**DGGA 18:1_18:2**

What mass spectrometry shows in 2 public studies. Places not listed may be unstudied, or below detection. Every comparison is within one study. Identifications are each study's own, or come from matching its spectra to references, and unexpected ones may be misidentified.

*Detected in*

liver (Mus musculus) | 1 study
liver tumor (Mus musculus) | 1 study

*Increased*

liver of 8-10 week old male C57BL/6J mice | Fads2 knockout vs wild type | 2.3-fold (n=3)